**MRPL3 Mitochondrial 54S ribosomal protein YmL3, Candida albicans**

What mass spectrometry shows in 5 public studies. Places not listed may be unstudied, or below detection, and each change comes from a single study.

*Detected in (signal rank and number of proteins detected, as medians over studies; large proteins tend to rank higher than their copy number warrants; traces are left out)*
  cultured cells | no. 560 of 3600 (3 studies, 450 to 920)
  bone marrow-derived macrophages (Mus musculus with Candida albicans) | no. 3000 of 9300 (1 study)

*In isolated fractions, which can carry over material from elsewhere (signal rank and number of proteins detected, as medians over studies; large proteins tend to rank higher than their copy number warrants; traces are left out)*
  cultured cells, mitochondria | no. 150 of 2000 (1 study)